**Protein composition of apical mucus from human nasal epithelial cultures grown at air-liquid interface (1 to 282 of 3956)**

Primary human nasal epithelial cells were grown at an air-liquid interface until they differentiated into a mucociliary epithelium resembling the nasal lining. Secretions on the apical, air-exposed surface were harvested by water washes at several time points and pooled. Proteins were quantified by multiplexed isobaric-tag mass spectrometry. Each culture came from a different donor.

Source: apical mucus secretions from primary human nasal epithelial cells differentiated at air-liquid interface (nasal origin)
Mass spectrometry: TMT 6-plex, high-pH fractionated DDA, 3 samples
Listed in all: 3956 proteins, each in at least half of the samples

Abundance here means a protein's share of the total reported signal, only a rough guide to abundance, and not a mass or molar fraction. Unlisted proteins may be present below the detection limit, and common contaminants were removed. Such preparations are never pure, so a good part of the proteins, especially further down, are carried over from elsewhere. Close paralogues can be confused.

| Symbol | Accession | Protein name | Share (ppm) | Annotated in |
| --- | --- | --- | --- | --- |
| C3 | P01024 | Complement C3 | 180000 | secreted and cell surface |
| SERPINA3 | P01011 | Alpha-1-antichymotrypsin | 59000 | secreted |
| LCN2 | P80188 | Neutrophil gelatinase-associated lipocalin | 31000 | secreted and cytoplasmic granule lumen |
| GSN | P06396 | Gelsolin | 30000 | cytoplasm and cytoskeleton |
| PIGR | P01833 | Polymeric immunoglobulin receptor | 21000 | cell membrane and secreted |
| BPIFB1 | Q8TDL5 | BPI fold-containing family B member 1 | 20000 | secreted |
| ACTB | P60709 | Actin, cytoplasmic 1 | 18000 | cytoplasm and cytoskeleton |
| EZR | P15311 | Ezrin | 17000 | apical cell membrane and cell projection |
| CP | P00450 | Ceruloplasmin | 16000 | secreted |
| FN1 | P02751 | Fibronectin | 15000 | secreted and extracellular space |
| CFB | P00751 | Complement factor B | 14000 | secreted and cell surface |
| RARRES1 | P49788 | Retinoic acid receptor responder protein 1 | 9300 | membrane and secreted |
| RDX | P35241 | Radixin | 8600 | cell membrane and cytoplasm |
| KRT19 | P08727 | Keratin, type I cytoskeletal 19 | 7500 |  |
| CTSD | P07339 | Cathepsin D | 6600 | lysosome and melanosome |
| MSN | P26038 | Moesin | 6600 | cell membrane and cytoplasm |
| LGALS3BP | Q08380 | Galectin-3-binding protein | 6100 | secreted and extracellular space |
| KRT7 | P08729 | Keratin, type II cytoskeletal 7 | 5600 | cytoplasm |
| ANXA2 | P07355 | Annexin A2 | 5100 | secreted and extracellular space |
| GAPDH | P04406 | Glyceraldehyde-3-phosphate dehydrogenase | 5000 | cytoplasm and cytosol |
| MUC5B | Q9HC84 | Mucin-5B | 4800 | secreted |
| MUC1 | P15941 | Mucin-1 | 4600 | apical cell membrane and secreted |
| KRT8 | P05787 | Keratin, type II cytoskeletal 8 | 4400 | cytoplasm and nucleus |
| PKM | P14618 | Pyruvate kinase PKM | 4100 | cytoplasm and nucleus |
| MYH9 | P35579 | Myosin-9 | 4000 | cytoplasm and cytoskeleton |
| SERPINF1 | P36955 | Pigment epithelium-derived factor | 4000 | secreted and melanosome |
| ENO1 | P06733 | Alpha-enolase | 4000 | cytoplasm and cell membrane |
| ACTN4 | O43707 | Alpha-actinin-4 | 4000 | nucleus and cytoplasm |
| STOM | P27105 | Stomatin | 3700 | cell membrane and cytoplasm |
| HSPA8 | P11142 | Heat shock cognate 71 kDa protein | 3400 | cytoplasm and melanosome |
| NHERF1 | O14745 | Na(+)/H(+) exchange regulatory cofactor NHE-RF1 | 3400 | cytoplasm and apical cell membrane |
| ALDOA | P04075 | Fructose-bisphosphate aldolase A | 3100 | cytoplasm and myofibril |
| PGK1 | P00558 | Phosphoglycerate kinase 1 | 3100 | cytoplasm and cytosol |
| CLU | P10909 | Clusterin | 3000 | secreted and cytoplasm |
| FLNB | O75369 | Filamin-B | 2900 | cytoplasm and cell cortex |
| QSOX1 | O00391 | Sulfhydryl oxidase 1 | 2900 | Golgi and secreted |
| LAMA3 | Q16787 | Laminin subunit alpha-3 | 2800 | secreted and extracellular space |
| HSPA1A | P0DMV8 | Heat shock 70 kDa protein 1A | 2800 | cytoplasm and nucleus |
| GOLM1 | Q8NBJ4 | Golgi membrane protein 1 | 2800 | Golgi |
| HSP90AA1 | P07900 | Heat shock protein HSP 90-alpha | 2700 | nucleus and cytoplasm |
| TPI1 | P60174 | Triosephosphate isomerase | 2700 | cytoplasm |
| PLEC | Q15149 | Plectin | 2500 | cytoplasm and cytoskeleton |
| LAMC2 | Q13753 | Laminin subunit gamma-2 | 2500 | secreted and extracellular space |
| GPRC5A | Q8NFJ5 | Retinoic acid-induced protein 3 | 2500 | cell membrane and cytoplasmic vesicle membrane |
| PPIA | P62937 | Peptidyl-prolyl cis-trans isomerase A | 2300 | cytoplasm and secreted |
| HSPG2 | P98160 | Basement membrane-specific heparan sulfate proteoglycan core protein | 2200 | secreted and extracellular space |
| H2BC12 | O60814 | Histone H2B type 1-K | 2200 | nucleus and chromosome |
| HSP90AB1 | P08238 | Heat shock protein HSP 90-beta | 2100 | cytoplasm and melanosome |
| KRT18 | P05783 | Keratin, type I cytoskeletal 18 | 2000 | nucleus and cytoplasm |
| ACTN1 | P12814 | Alpha-actinin-1 | 2000 | cytoplasm and cytoskeleton |
| TPM4 | P67936 | Tropomyosin alpha-4 chain | 2000 | cytoplasm and cytoskeleton |
| CTSC | P53634 | Dipeptidyl peptidase 1 | 2000 | lysosome |
| ALDH1A1 | P00352 | Aldehyde dehydrogenase 1A1 | 1900 | cytoplasm and cytosol |
| HSPA5 | P11021 | Endoplasmic reticulum chaperone BiP | 1900 | endoplasmic reticulum and melanosome |
| ANPEP | P15144 | Aminopeptidase N | 1800 | cell membrane |
| FLNA | P21333 | Filamin-A | 1800 | cytoplasm and cell cortex |
| HSPA2 | P54652 | Heat shock-related 70 kDa protein 2 | 1800 | cytoplasm and cytoskeleton |
| ANXA1 | P04083 | Annexin A1 | 1800 | nucleus and cytoplasm |
| MUC16 | Q8WXI7 | Mucin-16 | 1800 | cell membrane and secreted |
| VIM | P08670 | Vimentin | 1700 | cytoplasm and cytoskeleton |
| MUC4 | Q99102 | Mucin-4 | 1700 | cell membrane and secreted |
| HSPB1 | P04792 | Heat shock protein beta-1 | 1700 | cytoplasm and nucleus |
| SFN | P31947 | 14-3-3 protein sigma | 1600 | cytoplasm and nucleus |
| YWHAG | P61981 | 14-3-3 protein gamma | 1600 | cytoplasm and cytosol |
| TGFBI | Q15582 | Transforming growth factor-beta-induced protein ig-h3 | 1600 | secreted and extracellular space |
| SERPINB1 | P30740 | Leukocyte elastase inhibitor | 1600 | secreted and cytoplasm |
| LAMB3 | Q13751 | Laminin subunit beta-3 | 1500 | secreted and extracellular space |
| EEF1A2 | Q05639 | Elongation factor 1-alpha 2 | 1500 | endoplasmic reticulum |
| PDCD6IP | Q8WUM4 | Programmed cell death 6-interacting protein | 1500 | cytoplasm and cytosol |
| TNC | P24821 | Tenascin | 1500 | secreted and extracellular space |
| SLC44A4 | Q53GD3 | Choline transporter-like protein 4 | 1500 | membrane and apical cell membrane |
| GSTP1 | P09211 | Glutathione S-transferase P | 1500 | cytoplasm and mitochondrion |
| LOC107133263 | G5E6I9 | Histone H2B | 1500 |  |
| YWHAE | P62258 | 14-3-3 protein epsilon | 1400 | nucleus and cytoplasm |
| B2M | P61769 | Beta-2-microglobulin | 1400 | secreted and cell surface |
| A0A3Q1LFQ2 | A0A3Q1LFQ2 | Tropomyosin 3 | 1400 |  |
| TUBA1B | P68363 | Tubulin alpha-1B chain | 1400 | cytoplasm and cytoskeleton |
| LDHA | P00338 | L-lactate dehydrogenase A chain | 1400 | cytoplasm |
| VPS13C | Q709C8 | Intermembrane lipid transfer protein VPS13C | 1400 | mitochondrion and lipid droplet |
| HEXB | P07686 | Beta-hexosaminidase subunit beta | 1400 | lysosome and cytoplasmic vesicle |
| SERPINE1 | P05121 | Plasminogen activator inhibitor 1 | 1400 | secreted |
| TUBA3C | P0DPH7 | Tubulin alpha-3C chain | 1400 | cytoplasm and cytoskeleton |
| SLC34A2 | O95436 | Sodium-dependent phosphate transport protein 2B | 1400 | apical cell membrane |
| PRDX1 | Q06830 | Peroxiredoxin-1 | 1400 | cytoplasm and melanosome |
| IGFBP3 | P17936 | Insulin-like growth factor-binding protein 3 | 1300 | secreted and nucleus |
| TPM3 | P06753 | Tropomyosin alpha-3 chain | 1300 | cytoplasm and cytoskeleton |
| TKT | P29401 | Transketolase | 1300 |  |
| LDHB | P07195 | L-lactate dehydrogenase B chain | 1300 | cytoplasm and mitochondrion |
| YWHAB | P31946 | 14-3-3 protein beta/alpha | 1300 | cytoplasm and melanosome |
| H2BC26 | Q8N257 | Histone H2B type 3-B | 1300 | nucleus and chromosome |
| E1B7N8 | E1B7N8 | Histone H2A/H2B/H3 domain-containing protein | 1300 |  |
| AHNAK | Q09666 | Neuroblast differentiation-associated protein AHNAK | 1300 | nucleus |
| YWHAQ | P27348 | 14-3-3 protein theta | 1300 | cytoplasm |
| THBS1 | P07996 | Thrombospondin-1 | 1300 | secreted and cell surface |
| TUBA4A | P68366 | Tubulin alpha-4A chain | 1300 | cytoplasm and cytoskeleton |
| GPI | P06744 | Glucose-6-phosphate isomerase | 1200 | cytoplasm and secreted |
| EHD4 | Q9H223 | EH domain-containing protein 4 | 1200 | early endosome membrane and recycling endosome membrane |
| PGD | P52209 | 6-phosphogluconate dehydrogenase, decarboxylating | 1200 | cytoplasm |
| YWHAH | Q04917 | 14-3-3 protein eta | 1200 |  |
| H3-3A | P84243 | Histone H3.3 | 1200 | nucleus and chromosome |
| S100A8 | P05109 | Protein S100-A8 | 1200 | secreted and cytoplasm |
| H3-4 | Q16695 | Histone H3.1t | 1200 | nucleus and chromosome |
| H3C1 | P68431 | Histone H3.1 | 1200 | nucleus and chromosome |
| PROM1 | O43490 | Prominin-1 | 1200 | apical cell membrane and cell projection |
| H2AC4 | P04908 | Histone H2A type 1-B/E | 1100 | nucleus and chromosome |
| VCL | P18206 | Vinculin | 1100 | cell membrane and cell junction |
| EEF2 | P13639 | Elongation factor 2 | 1100 | cytoplasm and nucleus |
| ASAH1 | Q13510 | Acid ceramidase | 1100 | lysosome and secreted |
| PXDN | Q92626 | Peroxidasin homolog | 1100 | secreted and extracellular space |
| CLIC1 | O00299 | Chloride intracellular channel protein 1 | 1100 | nucleus and cytoplasm |
| AKR1C1 | Q04828 | Aldo-keto reductase family 1 member C1 | 1100 | cytoplasm and cytosol |
| MYO1B | O43795 | Unconventional myosin-Ib | 1100 |  |
| TPM1 | P09493 | Tropomyosin alpha-1 chain | 1100 | cytoplasm and cytoskeleton |
| AGRN | O00468 | Agrin | 1100 | secreted and extracellular space |
| MYOF | Q9NZM1 | Myoferlin | 1100 | cell membrane and nucleus |
| IDH1 | O75874 | Isocitrate dehydrogenase [NADP] cytoplasmic | 1000 | cytoplasm and cytosol |
| BAIAP2 | Q9UQB8 | BAR/IMD domain-containing adapter protein 2 | 1000 | cytoplasm and membrane |
| MYH14 | Q7Z406 | Myosin-14 | 1000 |  |
| H1-4 | P10412 | Histone H1.4 | 1000 | nucleus and chromosome |
| C4B | P0C0L5 | Complement C4-B | 980 | secreted and synapse |
| CTSB | P07858 | Cathepsin B | 970 | lysosome and melanosome |
| POTEKP | Q9BYX7 | Putative beta-actin-like protein 3 | 970 | cytoplasm and cytoskeleton |
| PFN1 | P07737 | Profilin-1 | 960 | cytoplasm and cytoskeleton |
| MUC5AC | P98088 | Mucin-5AC | 960 | secreted |
| CFL1 | P23528 | Cofilin-1 | 950 | nucleus and cytoplasm |
| C4A | P0C0L4 | Complement C4-A | 950 | secreted and synapse |
| H2AC21 | Q8IUE6 | Histone H2A type 2-B | 940 | nucleus and chromosome |
| SOD1 | P00441 | Superoxide dismutase [Cu-Zn] | 910 | cytoplasm and nucleus |
| P4HB | P07237 | Protein disulfide-isomerase | 910 | endoplasmic reticulum and melanosome |
| AKR1C3 | P42330 | Aldo-keto reductase family 1 member C3 | 910 | cytoplasm |
| VCP | P55072 | Transitional endoplasmic reticulum ATPase | 900 | cytoplasm and cytosol |
| CALR | P27797 | Calreticulin | 900 | endoplasmic reticulum and cytoplasm |
| SLC15A2 | Q16348 | Solute carrier family 15 member 2 | 890 | apical cell membrane and cytoplasmic vesicle |
| IQGAP1 | P46940 | Ras GTPase-activating-like protein IQGAP1 | 890 | cell membrane and nucleus |
| AKR1C2 | P52895 | Aldo-keto reductase family 1 member C2 | 880 | cytoplasm and cytosol |
| PPIB | P23284 | Peptidyl-prolyl cis-trans isomerase B | 860 | virion and endoplasmic reticulum |
| TUBB4B | P68371 | Tubulin beta-4B chain | 860 | cytoplasm and cytoskeleton |
| PPL | O60437 | Periplakin | 840 | cell junction and desmosome |
| SOD2 | P04179 | Superoxide dismutase [Mn], mitochondrial | 840 | mitochondrion |
| H1-2 | P16403 | Histone H1.2 | 840 | nucleus and chromosome |
| TUBB | P07437 | Tubulin beta chain | 830 | cytoplasm and cytoskeleton |
| GAA | P10253 | Lysosomal alpha-glucosidase | 830 | lysosome |
| DYNC1H1 | Q14204 | Cytoplasmic dynein 1 heavy chain 1 | 820 | cytoplasm and cytoskeleton |
| GDI2 | P50395 | Rab GDP dissociation inhibitor beta | 820 | cytoplasm and membrane |
| OLFM4 | Q6UX06 | Olfactomedin-4 | 820 | secreted and extracellular space |
| UBA1 | P22314 | Ubiquitin-like modifier-activating enzyme 1 | 820 | cytoplasm and mitochondrion |
| VMO1 | Q7Z5L0 | Vitelline membrane outer layer protein 1 homolog | 810 | secreted |
| FASN | P49327 | Fatty acid synthase | 800 | cytoplasm and melanosome |
| PLS3 | P13797 | Plastin-3 | 790 | cytoplasm |
| NPEPPS | P55786 | Puromycin-sensitive aminopeptidase | 790 | cytoplasm and cytosol |
| IGFBP7 | Q16270 | Insulin-like growth factor-binding protein 7 | 780 | secreted |
| NME2 | P22392 | Nucleoside diphosphate kinase B | 780 | cytoplasm and cell projection |
| ST6GALNAC1 | Q9NSC7 | Alpha-N-acetylgalactosaminide alpha-2,6-sialyltransferase 1 | 780 | Golgi |
| CAP1 | Q01518 | Adenylyl cyclase-associated protein 1 | 780 | cell membrane |
| H2AX | P16104 | Histone H2AX | 770 | nucleus and chromosome |
| WDR1 | O75083 | WD repeat-containing protein 1 | 760 | cytoplasm and cytoskeleton |
| SPTAN1 | Q13813 | Spectrin alpha chain, non-erythrocytic 1 | 760 | cytoplasm and cytoskeleton |
| EPS8L2 | Q9H6S3 | Epidermal growth factor receptor kinase substrate 8-like protein 2 | 760 | cytoplasm and cell projection |
| ANXA5 | P08758 | Annexin A5 | 750 |  |
| GNAI1 | P63096 | Guanine nucleotide-binding protein G(i) subunit alpha-1 | 750 | nucleus and cytoplasm |
| NUCB1 | Q02818 | Nucleobindin-1 | 750 | Golgi and cytoplasm |
| CFH | P08603 | Complement factor H | 750 | secreted |
| SLC6A14 | Q9UN76 | Sodium- and chloride-dependent neutral and basic amino acid transporter B(0+) | 750 | membrane and apical cell membrane |
| CD59 | P13987 | CD59 glycoprotein | 740 | cell membrane and secreted |
| TXN | P10599 | Thioredoxin | 740 | nucleus and cytoplasm |
| CSTB | P04080 | Cystatin-B | 730 | cytoplasm and nucleus |
| PDIA3 | P30101 | Protein disulfide-isomerase A3 | 730 | endoplasmic reticulum and melanosome |
| ALCAM | Q13740 | CD166 antigen | 730 | cell membrane and cell projection |
| ALDOC | P09972 | Fructose-bisphosphate aldolase C | 730 |  |
| BPIFA1 | Q9NP55 | BPI fold-containing family A member 1 | 720 | secreted |
| ALDH3A1 | P30838 | Aldehyde dehydrogenase, dimeric NADP-preferring | 720 | cytoplasm |
| EPS8L1 | Q8TE68 | Epidermal growth factor receptor kinase substrate 8-like protein 1 | 720 | cytoplasm |
| PGM2 | Q96G03 | Phosphopentomutase | 720 | cytoplasm and cytosol |
| SPTBN1 | Q01082 | Spectrin beta chain, non-erythrocytic 1 | 720 | cytoplasm and cytoskeleton |
| MYH10 | P35580 | Myosin-10 | 710 | cell projection and lamellipodium |
| SPINT1 | O43278 | Kunitz-type protease inhibitor 1 | 700 | secreted and cytoplasm |
| H1-5 | P16401 | Histone H1.5 | 700 | nucleus and chromosome |
| ICAM1 | P05362 | Intercellular adhesion molecule 1 | 700 | membrane |
| HSP90B1 | P14625 | Endoplasmin | 700 | endoplasmic reticulum and sarcoplasmic reticulum lumen |
| ALDH1A3 | P47895 | Retinaldehyde dehydrogenase 3 | 700 | cytoplasm |
| FUCA1 | P04066 | Tissue alpha-L-fucosidase | 690 | lysosome |
| GNAI2 | P04899 | Guanine nucleotide-binding protein G(i) subunit alpha-2 | 690 | cytoplasm and cytoskeleton |
| TUBB2A | Q13885 | Tubulin beta-2A chain | 690 | cytoplasm and cytoskeleton |
| PSAP | P07602 | Prosaposin | 680 | lysosome and secreted |
| PLS1 | Q14651 | Plastin-1 | 680 | cytoplasm and cell projection |
| TALDO1 | P37837 | Transaldolase | 680 | nucleus and cytoplasm |
| ANXA3 | P12429 | Annexin A3 | 670 |  |
| EHD1 | Q9H4M9 | EH domain-containing protein 1 | 670 | recycling endosome membrane and early endosome membrane |
| ALOX15 | P16050 | Polyunsaturated fatty acid lipoxygenase ALOX15 | 670 | cytoplasm and cytosol |
| S100A9 | P06702 | Protein S100-A9 | 660 | secreted and cytoplasm |
| NCL | P19338 | Nucleolin | 660 | nucleus and nucleolus |
| CST3 | P01034 | Cystatin-C | 660 | secreted |
| PRSS22 | Q9GZN4 | Brain-specific serine protease 4 | 660 | secreted |
| GNAI3 | P08754 | Guanine nucleotide-binding protein G(i) subunit alpha-3 | 650 | cytoplasm and cell membrane |
| SELENBP1 | Q13228 | Methanethiol oxidase | 650 | nucleus and cytoplasm |
| LGALS3 | P17931 | Galectin-3 | 640 | cytoplasm and nucleus |
| MDH1 | P40925 | Malate dehydrogenase, cytoplasmic | 630 | cytoplasm and cytosol |
| RAB10 | P61026 | Ras-related protein Rab-10 | 630 | cytoplasmic vesicle membrane and Golgi |
| PARK7 | Q99497 | Parkinson disease protein 7 | 630 | cell membrane and cytoplasm |
| DSP | P15924 | Desmoplakin | 620 | cell junction and desmosome |
| PGAM1 | P18669 | Phosphoglycerate mutase 1 | 610 |  |
| FER1L6 | Q2WGJ9 | Fer-1-like protein 6 | 610 | membrane |
| LMNA | P02545 | Prelamin-A/C | 600 | nucleus and nucleoplasm |
| S100P | P25815 | Protein S100-P | 600 | nucleus and cytoplasm |
| MMP9 | P14780 | Matrix metalloproteinase-9 | 590 | secreted and extracellular space |
| S100A6 | P06703 | Protein S100-A6 | 590 | nucleus and cytoplasm |
| TUBB3 | Q13509 | Tubulin beta-3 chain | 580 | cytoplasm and cytoskeleton |
| HEXA | P06865 | Beta-hexosaminidase subunit alpha | 580 | lysosome |
| MMP7 | P09237 | Matrilysin | 580 | secreted and extracellular space |
| SLK | Q9H2G2 | STE20-like serine/threonine-protein kinase | 580 | cytoplasm |
| SDF4 | Q9BRK5 | 45 kDa calcium-binding protein | 570 | Golgi and cytoplasm |
| H3-7 | Q5TEC6 | Histone H3-7 | 570 | nucleus and chromosome |
| HSP90AB2P | Q58FF8 | Putative heat shock protein HSP 90-beta 2 | 570 | cytoplasm |
| PGK2 | P07205 | Phosphoglycerate kinase 2 | 570 | cytoplasm |
| H1-3 | P16402 | Histone H1.3 | 560 | nucleus and chromosome |
| CROCC | Q5TZA2 | Rootletin | 560 | cytoplasm and cytoskeleton |
| B4GALT1 | P15291 | Beta-1,4-galactosyltransferase 1 | 560 | Golgi and cell membrane |
| MYO1D | O94832 | Unconventional myosin-Id | 560 | cytoplasm and perikaryon |
| PYGL | P06737 | Glycogen phosphorylase, liver form | 550 | cytoplasm and cytosol |
| SERPINB6 | P35237 | Serpin B6 | 550 | cytoplasm |
| ASS1 | P00966 | Argininosuccinate synthase | 550 | cytoplasm and cytosol |
| ATRN | O75882 | Attractin | 550 | cell membrane and secreted |
| MAN2B1 | O00754 | Lysosomal alpha-mannosidase | 550 | lysosome |
| RAC2 | P15153 | Ras-related C3 botulinum toxin substrate 2 | 550 | cytoplasm |
| CLSTN1 | O94985 | Calsyntenin-1 | 540 | postsynaptic cell membrane and endoplasmic reticulum |
| PRSS23 | O95084 | Serine protease 23 | 530 | secreted |
| BAIAP2L1 | Q9UHR4 | BAR/IMD domain-containing adapter protein 2-like 1 | 530 | cytoplasm and cytoskeleton |
| GM2A | P17900 | Ganglioside GM2 activator | 530 | lysosome |
| S100A2 | P29034 | Protein S100-A2 | 520 |  |
| PRDX2 | P32119 | Peroxiredoxin-2 | 520 | cytoplasm |
| CEACAM6 | P40199 | Cell adhesion molecule CEACAM6 | 510 | cell membrane and apical cell membrane |
| RRBP1 | Q9P2E9 | Ribosome-binding protein 1 | 510 | endoplasmic reticulum |
| HSPA4 | P34932 | Heat shock 70 kDa protein 4 | 510 | cytoplasm |
| IGFBP2 | P18065 | Insulin-like growth factor-binding protein 2 | 510 | secreted |
| CD55 | P08174 | Complement decay-accelerating factor | 510 | cell membrane and secreted |
| APP | P05067 | Amyloid-beta precursor protein | 510 | cell membrane and membrane |
| DSTN | P60981 | Destrin | 500 |  |
| GDI1 | P31150 | Rab GDP dissociation inhibitor alpha | 500 | cytoplasm and Golgi |
| UGP2 | Q16851 | UTP--glucose-1-phosphate uridylyltransferase | 500 | cytoplasm |
| S100A11 | P31949 | Protein S100-A11 | 500 | cytoplasm and nucleus |
| PODXL | O00592 | Podocalyxin | 500 | apical cell membrane and cell projection |
| EPS8 | Q12929 | Epidermal growth factor receptor kinase substrate 8 | 490 | cytoplasm and cell cortex |
| CEACAM5 | P06731 | Cell adhesion molecule CEACAM5 | 490 | cell membrane and apical cell membrane |
| TLN1 | Q9Y490 | Talin-1 | 490 | cell projection and ruffle membrane |
| NPC2 | P61916 | NPC intracellular cholesterol transporter 2 | 490 | secreted and endoplasmic reticulum |
| PRDX5 | P30044 | Peroxiredoxin-5, mitochondrial | 490 | mitochondrion and cytoplasm |
| AKR1A1 | P14550 | Aldo-keto reductase family 1 member A1 | 480 | cytoplasm and cytosol |
| LRG1 | P02750 | Leucine-rich alpha-2-glycoprotein | 480 | secreted |
| DPP3 | Q9NY33 | Dipeptidyl peptidase 3 | 470 | cytoplasm and cytosol |
| FAM3C | Q92520 | Protein FAM3C | 470 | secreted and cytoplasmic vesicle |
| STEAP4 | Q687X5 | Metalloreductase STEAP4 | 470 | cell membrane and Golgi |
| GOT2 | P00505 | Aspartate aminotransferase, mitochondrial | 470 | mitochondrion and cell membrane |
| G6PD | P11413 | Glucose-6-phosphate 1-dehydrogenase | 460 | cytoplasm and cytosol |
| EFEMP1 | Q12805 | EGF-containing fibulin-like extracellular matrix protein 1 | 460 | secreted and extracellular space |
| LYN | P07948 | Tyrosine-protein kinase Lyn | 460 | cell membrane and nucleus |
| MMP10 | P09238 | Stromelysin-2 | 460 | secreted and extracellular space |
| CIB1 | Q99828 | Calcium and integrin-binding protein 1 | 450 | membrane and cell membrane |
| STOML3 | Q8TAV4 | Stomatin-like protein 3 | 450 | cell membrane |
| PACSIN2 | Q9UNF0 | Protein kinase C and casein kinase substrate in neurons protein 2 | 450 | cytoplasm and cytoskeleton |
| ANXA4 | P09525 | Annexin A4 | 450 | zymogen granule membrane |
| TMC5 | Q6UXY8 | Transmembrane channel-like protein 5 | 450 | membrane |
| LTA4H | P09960 | Leukotriene A-4 hydrolase | 450 | cytoplasm |
| GPRC5C | Q9NQ84 | G-protein coupled receptor family C group 5 member C | 440 | cell membrane and cytoplasmic vesicle membrane |
| GNAS | Q5JWF2 | Guanine nucleotide-binding protein G(s) subunit alpha isoforms XLas | 440 | cell membrane and apical cell membrane |
| EVPL | Q92817 | Envoplakin | 430 | cell junction and desmosome |
| EHD3 | Q9NZN3 | EH domain-containing protein 3 | 430 | recycling endosome membrane and cell membrane |
| CALM1 | P0DP23 | Calmodulin-1 | 430 | cytoplasm and cytoskeleton |
| DDR1 | Q08345 | Epithelial discoidin domain-containing receptor 1 | 430 | cell membrane and secreted |
| PRDX4 | Q13162 | Peroxiredoxin-4 | 430 | cytoplasm and endoplasmic reticulum |
| TUBB6 | Q9BUF5 | Tubulin beta-6 chain | 430 | cytoplasm and cytoskeleton |
| ALDH2 | P05091 | Aldehyde dehydrogenase, mitochondrial | 430 | mitochondrion |
| CNDP2 | Q96KP4 | Cytosolic non-specific dipeptidase | 430 | cytoplasm |
| NME1 | P15531 | Nucleoside diphosphate kinase A | 430 | cytoplasm and nucleus |
| PGM1 | P36871 | Phosphoglucomutase-1 | 420 | cytoplasm |
| FSTL1 | Q12841 | Follistatin-related protein 1 | 420 | secreted |
| SERPINB5 | P36952 | Serpin B5 | 420 | secreted and extracellular space |
| ATP1A1 | P05023 | Sodium/potassium-transporting ATPase subunit alpha-1 | 410 | cell membrane and basolateral cell membrane |
| GALNT7 | Q86SF2 | N-acetylgalactosaminyltransferase 7 | 410 | Golgi |
| PDIA4 | P13667 | Protein disulfide-isomerase A4 | 410 | endoplasmic reticulum and melanosome |
| VILL | O15195 | Villin-like protein | 410 |  |
| ATP12A | P54707 | Potassium-transporting ATPase alpha chain 2 | 410 | apical cell membrane |
| CAPZB | P47756 | F-actin-capping protein subunit beta | 410 | cytoplasm and cytoskeleton |

Complement C3 ranks first by a wide margin, followed by alpha-1-antichymotrypsin, lipocalin-2, gelsolin, the polymeric immunoglobulin receptor and BPIFB1, a set typical of airway surface defence. Ceruloplasmin, fibronectin, MUC5B and MUC1 are also near the top. Cytoskeletal proteins, epithelial keratins and glycolytic enzymes show that the washes include cellular debris alongside secreted proteins.